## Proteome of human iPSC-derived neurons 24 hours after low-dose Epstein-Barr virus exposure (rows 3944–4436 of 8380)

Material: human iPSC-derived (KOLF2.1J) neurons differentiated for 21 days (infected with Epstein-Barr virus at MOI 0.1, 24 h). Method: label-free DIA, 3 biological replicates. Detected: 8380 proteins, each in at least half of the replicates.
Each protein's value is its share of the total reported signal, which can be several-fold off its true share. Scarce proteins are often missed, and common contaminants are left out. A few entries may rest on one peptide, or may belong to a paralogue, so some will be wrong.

Rank	Gene	Protein id	Amount (ppm)
3944	MRTFA	Q969V6	16
3945	ARHGEF10L	Q9HCE6	16
3946	STARD10	Q9Y365	16
3947	PPP1R10	Q96QC0	16
3948	SUSD2	Q9UGT4	16
3949	EMG1	Q92979	16
3950	OSGEPL1	Q9H4B0	16
3951	RTN4IP1	Q8WWV3	16
3952	ALKBH5	Q6P6C2	16
3953	CHRNA4	P43681	16
3954	MYD88	Q99836	16
3955	SMG9	Q9H0W8	16
3956	GTF3C2	Q8WUA4	16
3957	OS9	Q13438	16
3958	IGF1R	P08069	16
3959	PNO1	Q9NRX1	16
3960	PEG10	Q86TG7	16
3961	D2HGDH	Q8N465	16
3962	VIRMA	Q69YN4	16
3963	BPTF	Q12830	16
3964	STAT5B	P51692	16
3965	PPP1R1A	Q13522	16
3966	LRFN3	Q9BTN0	16
3967	ATXN2	Q99700	16
3968	TGFBR1	P36897	16
3969	TAX1BP3	O14907	16
3970	RABEPK	Q7Z6M1	16
3971	SDK2	Q58EX2	16
3972	JAKMIP2	Q96AA8	16
3973	ABHD17B	Q5VST6	16
3974	MRPS24	Q96EL2	16
3975	AMFR	Q9UKV5	16
3976	ELP2	Q6IA86	16
3977	SPTLC2	O15270	16
3978	GRIA4	P48058	16
3979	SYNE2	Q8WXH0	16
3980	ZCCHC17	Q9NP64	16
3981	ACVR1B	P36896	16
3982	ABCB10	Q9NRK6	16
3983	ATOX1	O00244	16
3984	SUN1	O94901	16
3985	NUMB	P49757	16
3986	AAMP	Q13685	16
3987	STARD3NL	O95772	16
3988	SLAIN2	Q9P270	16
3989	EXOSC9	Q06265	16
3990	STAM	Q92783	16
3991	UTP20	O75691	16
3992	BCAP29	Q9UHQ4	16
3993	UCKL1	Q9NWZ5	16
3994	GALNS	P34059	16
3995	TBC1D4	O60343	16
3996	FAM20B	O75063	16
3997	GUF1	Q8N442	16
3998	NKX6-1	P78426	16
3999	INTS11	Q5TA45	16
4000	POP1	Q99575	16
4001	MSTO1	Q9BUK6	16
4002	DDX24	Q9GZR7	16
4003	DNPEP	Q9ULA0	16
4004	DBR1	Q9UK59	16
4005	CD55	P08174	16
4006	HEXIM1	O94992	16
4007	SHC4/SHC1	Q6S5L8	16
4008	RGS7	P49802	16
4009	TBK1	Q9UHD2	16
4010	KIAA1586	Q9HCI6	16
4011	TUBGCP2	Q9BSJ2	16
4012	ARHGAP5	Q13017	16
4013	GPR107	Q5VW38	16
4014	RNF25	Q96BH1	16
4015	GRID1	Q9ULK0	16
4016	CCNK	O75909	16
4017	PATL1	Q86TB9	16
4018	GTF3C3	Q9Y5Q9	16
4019	SPHK2	Q9NRA0	16
4020	HIF1AN	Q9NWT6	16
4021	CA11	O75493	16
4022	TTC19	Q6DKK2	15
4023	ARHGAP23	Q9P227	15
4024	METTL26	Q96S19	15
4025	TSR1	Q2NL82	15
4026	PRORP	O15091	15
4027	SARDH	Q9UL12	15
4028	PHKB	Q93100	15
4029	EPN2	O95208	15
4030	SIRT5	Q9NXA8	15
4031	CDC123	O75794	15
4032	ALKBH4	Q9NXW9	15
4033	DGLUCY	Q7Z3D6	15
4034	DDX56	Q9NY93	15
4035	ARID3A	Q99856	15
4036	DERL2	Q9GZP9	15
4037	RANBP9	Q96S59	15
4038	TRIM32	Q13049	15
4039	GSTK1	Q9Y2Q3	15
4040	POLR2I	P36954	15
4041	POLG	P54098	15
4042	NIPBL	Q6KC79	15
4043	CEP170B	Q9Y4F5	15
4044	UTP4	Q969X6	15
4045	DNAJB2	P25686	15
4046	SCAP	Q12770	15
4047	COQ5	Q5HYK3	15
4048	PRPF39	Q86UA1	15
4049	RCHY1	Q96PM5	15
4050	SLC9A7	Q96T83	15
4051	TRPV2	Q9Y5S1	15
4052	MAP3K7	O43318	15
4053	ZC3H11A/ZC3H11B	O75152	15
4054	CREG1	O75629	15
4055	RALGPS2	Q86X27	15
4056	DDX54	Q8TDD1	15
4057	PDZD8	Q8NEN9	15
4058	DHX16	O60231	15
4059	LYPLAL1	Q5VWZ2	15
4060	FUT8	Q9BYC5	15
4061	XKR4	Q5GH76	15
4062	CPLX1	O14810	15
4063	PBX2/PBX3/PBX1	P40425	15
4064	MFF	Q9GZY8	15
4065	AK4	P27144	15
4066	SNX5	Q9Y5X3	15
4067	PPP1R3F	Q6ZSY5	15
4068	VTI1A	Q96AJ9	15
4069	SLC25A15	Q9Y619	15
4070	CPNE7	Q9UBL6	15
4071	ZNF768	Q9H5H4	15
4072	TRIM67/TRIM9	Q6ZTA4	15
4073	SYVN1	Q86TM6	15
4074	NCAN	O14594	15
4075	IPO11	Q9UI26	15
4076	TSPAN14	Q8NG11	15
4077	RNF170	Q96K19	15
4078	EXOSC2	Q13868	15
4079	PIN4	Q9Y237	15
4080	DAGLB	Q8NCG7	15
4081	KCNA3/KCNA5/KCNA2/…	P22001	15
4082	RSRC2	Q7L4I2	15
4083	SLC25A29	Q8N8R3	15
4084	MSRB2	Q9Y3D2	15
4085	AHCTF1	Q8WYP5	15
4086	STAG2/STAG1	Q8N3U4	15
4087	PNPLA4	P41247	15
4088	KCNAB2	Q13303	15
4089	NUP50	Q9UKX7	15
4090	KRR1	Q13601	15
4091	GNPAT	O15228	15
4092	NME7	Q9Y5B8	15
4093	APLP1	P51693	15
4094	DHRS4/DHRS4L1	Q9BTZ2	15
4095	ALG11	Q2TAA5	15
4096	GLA	P06280	15
4097	EXOSC5	Q9NQT4	15
4098	RGL2	O15211	15
4099	RGS3	P49796	15
4100	BRAP	Q7Z569	15
4101	PHOX2A/PHOX2B	O14813	15
4102	METTL17	Q9H7H0	15
4103	ECSIT	Q9BQ95	15
4104	MT-ND3	P03897	15
4105	TRMT5	Q32P41	15
4106	POLR2G	P62487	15
4107	PCDHB5	Q9Y5E4	15
4108	MIOS	Q9NXC5	15
4109	CHCHD6	Q9BRQ6	15
4110	APC2	O95996	15
4111	COIL	P38432	15
4112	COG3	Q96JB2	15
4113	WDR45B	Q5MNZ6	15
4114	MT-ND6	P03923	15
4115	ACSF3	Q4G176	15
4116	PFDN5	Q99471	15
4117	GOSR2	O14653	15
4118	FARS2	O95363	15
4119	HERC2	O95714	15
4120	CDKAL1	Q5VV42	15
4121	PDK3	Q15120	15
4122	PODXL2	Q9NZ53	15
4123	MTMR3	Q13615	15
4124	MCF2L	O15068	15
4125	ZNF532	Q9HCE3	15
4126	SNPH	O15079	15
4127	ITCH	Q96J02	15
4128	TDG	Q13569	15
4129	MRS2	Q9HD23	15
4130	NDUFV3	P56181	15
4131	ANAPC1	Q9H1A4	15
4132	DHRS11	Q6UWP2	15
4133	ARHGAP33	O14559	15
4134	COG4	Q9H9E3	15
4135	DDB2	Q92466	15
4136	TIMM22	Q9Y584	15
4137	PIK3CD	O00329	15
4138	STXBP3	O00186	15
4139	ANKIB1	Q9P2G1	15
4140	PELI2	Q9HAT8	15
4141	BIRC6	Q9NR09	15
4142	NELFA	Q9H3P2	15
4143	CYP4X1	Q8N118	15
4144	RFC2	P35250	15
4145	LSG1	Q9H089	15
4146	DDX52	Q9Y2R4	15
4147	SERPINE2	P07093	15
4148	LGALS8	O00214	15
4149	CCNYL1	Q8N7R7	15
4150	ABL1/ABL2	P00519	15
4151	BICD1/BICD2	Q96G01	15
4152	TERF2	Q15554	15
4153	EPB41L5	Q9HCM4	15
4154	ATP11C	Q8NB49	15
4155	POLR1A	O95602	15
4156	ICA1/ICA1L	Q05084	15
4157	SEMA4B	Q9NPR2	15
4158	FBXO42	Q6P3S6	15
4159	TOR2A	Q8N2E6	15
4160	CTDNEP1	O95476	15
4161	WDR33	Q9C0J8	15
4162	DCPS	Q96C86	15
4163	LAMC1	P11047	15
4164	ZNG1C/ZNG1F/ZNG1A/…	Q5JTY5	15
4165	COL6A1	P12109	15
4166	MCAT	Q8IVS2	15
4167	METTL5	Q9NRN9	15
4168	NAGLU	P54802	15
4169	ZNF346	Q9UL40	15
4170	USP35	Q9P2H5	15
4171	RASAL2	Q9UJF2	15
4172	XRN1	Q8IZH2	15
4173	ATP5PF	P18859	15
4174	EPN1	Q9Y6I3	15
4175	ARFIP2	P53365	15
4176	NEK9	Q8TD19	15
4177	DYSF	O75923	15
4178	PGS1	Q32NB8	15
4179	PDCD4	Q53EL6	14
4180	NOP10	Q9NPE3	14
4181	COL26A1	Q96A83	14
4182	NCOA7	Q8NI08	14
4183	MICU1	Q9BPX6	14
4184	MICU3	Q86XE3	14
4185	DDX49	Q9Y6V7	14
4186	AGO3	Q9H9G7	14
4187	RPAP1	Q9BWH6	14
4188	BNIP1	Q12981	14
4189	ZFAND1	Q8TCF1	14
4190	NPC1	O15118	14
4191	COG5	Q9UP83	14
4192	XIAP	P98170	14
4193	CNOT11	Q9UKZ1	14
4194	PLPPR2	Q96GM1	14
4195	TRAF2	Q12933	14
4196	SEPTIN4	O43236	14
4197	UBR3	Q6ZT12	14
4198	HS6ST1/HS6ST3	O60243	14
4199	PGRMC2	O15173	14
4200	ANO8	Q9HCE9	14
4201	LRRC8D	Q7L1W4	14
4202	TMCC1	O94876	14
4203	CLIP1	P30622	14
4204	NFXL1	Q6ZNB6	14
4205	HEBP2	Q9Y5Z4	14
4206	ENGASE	Q8NFI3	14
4207	ACOX1	Q15067	14
4208	LARP7	Q4G0J3	14
4209	RNF114	Q9Y508	14
4210	DMAP1	Q9NPF5	14
4211	CCM2	Q9BSQ5	14
4212	TMED1	Q13445	14
4213	PRPF40B	Q6NWY9	14
4214	DIDO1	Q9BTC0	14
4215	SV2C	Q496J9	14
4216	GAREM2	Q75VX8	14
4217	ELMO1	Q92556	14
4218	APOE	P02649	14
4219	FBXO45	P0C2W1	14
4220	RASSF2	P50749	14
4221	MED24	O75448	14
4222	CBLN1	P23435	14
4223	GPRASP2	Q96D09	14
4224	DEGS1	O15121	14
4225	EFNA3	P52797	14
4226	SLC16A1	P53985	14
4227	NDUFB8	O95169	14
4228	ATG5	Q9H1Y0	14
4229	ATRN	O75882	14
4230	PPP6R1	Q9UPN7	14
4231	TATDN1	Q6P1N9	14
4232	GFM2	Q969S9	14
4233	WWP1/WWP2	Q9H0M0	14
4234	PDE4D	Q08499	14
4235	FKBP15	Q5T1M5	14
4236	FBXW9	Q5XUX1	14
4237	SSH2	Q76I76	14
4238	TECPR2	O15040	14
4239	BCHE	P06276	14
4240	TMEM165	Q9HC07	14
4241	DDRGK1	Q96HY6	14
4242	TMEM222	Q9H0R3	14
4243	MAZ	P56270	14
4244	SEZ6L	Q9BYH1	14
4245	SLC25A17	O43808	14
4246	ODR4	Q5SWX8	14
4247	WARS2	Q9UGM6	14
4248	SELENOF	O60613	14
4249	ADCY9	O60503	14
4250	ASCC1	Q8N9N2	14
4251	SERPINB1	P30740	14
4252	MIEF1	Q9NQG6	14
4253	STK25	O00506	14
4254	PHYHIP	Q92561	14
4255	LHFPL2	Q6ZUX7	14
4256	NTF3	P20783	14
4257	LDB3	O75112	14
4258	RRP9	O43818	14
4259	MT-ATP8	P03928	14
4260	RFX2/RFX1/RFX3	P48378	14
4261	PSEN2	P49810	14
4262	CDC42BPA	Q5VT25	14
4263	RIMS4	Q9H426	14
4264	MAPK7	Q13164	14
4265	ATG101	Q9BSB4	14
4266	WDSUB1	Q8N9V3	14
4267	SDHD	O14521	14
4268	WDR3	Q9UNX4	14
4269	WDR91	A4D1P6	14
4270	DERA	Q9Y315	14
4271	FKBP9	O95302	14
4272	ANKRD13B/ANKRD13D	Q86YJ7	14
4273	AGAP2	Q99490	14
4274	PPIP5K1	Q6PFW1	14
4275	BRI3BP	Q8WY22	14
4276	PRICKLE2	Q7Z3G6	14
4277	DMAC2L	Q99766	14
4278	CRADD	P78560	14
4279	DDHD1	Q8NEL9	14
4280	CCS	O14618	14
4281	NDUFS6	O75380	14
4282	RBM33	Q96EV2	14
4283	PPP1R3D	O95685	14
4284	RPP40	O75818	14
4285	OTUD6B	Q8N6M0	14
4286	IBA57	Q5T440	14
4287	UBL5	Q9BZL1	14
4288	MTFP1	Q9UDX5	14
4289	CDK7	P50613	14
4290	MARK4	Q96L34	14
4291	FASTKD2	Q9NYY8	14
4292	DLG1	Q12959	14
4293	MFAP1	P55081	14
4294	AACS	Q86V21	14
4295	SH3KBP1	Q96B97	14
4296	COA3	Q9Y2R0	14
4297	POGLUT2	Q6UW63	14
4298	STON2	Q8WXE9	14
4299	MRPS12	O15235	14
4300	ADAM23	O75077	14
4301	LIMK2	P53671	14
4302	ABHD17C	Q6PCB6	14
4303	CCDC134	Q9H6E4	14
4304	SUCLG2	Q96I99	14
4305	MRPL57	Q9BQC6	14
4306	PNKP	Q96T60	14
4307	IRF2BPL	Q9H1B7	14
4308	ZYG11B	Q9C0D3	14
4309	NSD2	O96028	14
4310	ELAC2	Q9BQ52	14
4311	TUT7	Q5VYS8	14
4312	HK2	P52789	14
4313	POLR1F	Q3B726	14
4314	WDR54	Q9H977	14
4315	CBX8	Q9HC52	14
4316	PTPN2	P17706	14
4317	PYCR3	Q53H96	14
4318	CPB1/CPA1	P15086	14
4319	WDR43	Q15061	14
4320	BLTP3A	Q6BDS2	13
4321	GDNF	P39905	13
4322	ASTN2	O75129	13
4323	FBXO21	O94952	13
4324	FIG4	Q92562	13
4325	PVR	P15151	13
4326	TMEM169	Q96HH4	13
4327	DUSP23	Q9BVJ7	13
4328	TLE5	Q08117	13
4329	TRAF3	Q13114	13
4330	EIF4ENIF1	Q9NRA8	13
4331	ATP7A	Q04656	13
4332	TMEM94	Q12767	13
4333	ATP13A2	Q9NQ11	13
4334	ASAP2	O43150	13
4335	ORC4	O43929	13
4336	SCN2A	Q99250	13
4337	TTC39C	Q8N584	13
4338	SYNM	O15061	13
4339	SBF2	Q86WG5	13
4340	NAV3	Q8IVL0	13
4341	LRRC20	Q8TCA0	13
4342	MTPAP	Q9NVV4	13
4343	COX17	Q14061	13
4344	ATG16L1	Q676U5	13
4345	MACO1	Q8N5G2	13
4346	CPEB2	Q7Z5Q1	13
4347	CLU	P10909	13
4348	RCAN1	P53805	13
4349	OARD1	Q9Y530	13
4350	SLC41A3	Q96GZ6	13
4351	DR1	Q01658	13
4352	KCTD21/KCTD1	Q4G0X4	13
4353	MICOS10	Q5TGZ0	13
4354	HLA-B/HLA-A	P01889	13
4355	HAT1	O14929	13
4356	GLCCI1	Q86VQ1	13
4357	FASTKD5	Q7L8L6	13
4358	FTH1	P02794	13
4359	ERCC2	P18074	13
4360	SNCB	Q16143	13
4361	SLC12A9	Q9BXP2	13
4362	CDC27	P30260	13
4363	MRPL35	Q9NZE8	13
4364	ICMT	O60725	13
4365	PBLD	P30039	13
4366	YBEY	P58557	13
4367	KIAA1549	Q9HCM3	13
4368	LIMA1	Q9UHB6	13
4369	KDM4B	O94953	13
4370	ADCY8	P40145	13
4371	ELOF1	P60002	13
4372	NEK7	Q8TDX7	13
4373	NPR2	P20594	13
4374	SLC30A7	Q8NEW0	13
4375	DOP1B	Q9Y3R5	13
4376	DYM	Q7RTS9	13
4377	VTI1B	Q9UEU0	13
4378	CLCN5	P51795	13
4379	UTP15	Q8TED0	13
4380	VASH1	Q7L8A9	13
4381	NIP7	Q9Y221	13
4382	CREB1/ATF1	P16220	13
4383	HEATR5B	Q9P2D3	13
4384	ANKLE2	Q86XL3	13
4385	SEC61G	P60059	13
4386	AKTIP	Q9H8T0	13
4387	CUL7	Q14999	13
4388	MON1B	Q7L1V2	13
4389	CHRNB2	P17787	13
4390	RBFA	Q8N0V3	13
4391	TOMM34	Q15785	13
4392	YES1	P07947	13
4393	GRIA3	P42263	13
4394	COG8	Q96MW5	13
4395	GALNT13/GALNT1	Q8IUC8	13
4396	RRM2B	Q7LG56	13
4397	SH3PXD2A	Q5TCZ1	13
4398	PRR3	P79522	13
4399	HDAC4	P56524	13
4400	POLD1	P28340	13
4401	SF3B4	Q15427	13
4402	AKAP1	Q92667	13
4403	IFT140	Q96RY7	13
4404	ZDHHC5	Q9C0B5	13
4405	DNAJC16	Q9Y2G8	13
4406	GRIK2	Q13002	13
4407	TRIM24	O15164	13
4408	CDH13	P55290	13
4409	PALD1	Q9ULE6	13
4410	NUDT10	Q8NFP7	13
4411	WDR75	Q8IWA0	13
4412	YY2/YY1	O15391	13
4413	NXT1/NXT2	Q9UKK6	13
4414	FOXK1/FOXK2	P85037	13
4415	XPO4	Q9C0E2	13
4416	SNTB2	Q13425	13
4417	HEATR3	Q7Z4Q2	13
4418	SSU72	Q9NP77	13
4419	BRINP3	Q76B58	13
4420	QSOX2	Q6ZRP7	13
4421	LHPP	Q9H008	13
4422	OLFM2	O95897	13
4423	STMN4	Q9H169	13
4424	ST7	Q9NRC1	13
4425	FHIT	P49789	13
4426	COG1	Q8WTW3	13
4427	CDK5RAP3	Q96JB5	13
4428	PUS7	Q96PZ0	13
4429	TRMT1	Q9NXH9	13
4430	MORF4L2	Q15014	13
4431	CYP2S1	Q96SQ9	13
4432	NEFH	P12036	13
4433	FAM91A1	Q658Y4	13
4434	KBTBD2	Q8IY47	13
4435	SLC35B1	P78383	13
4436	PFDN6	O15212	13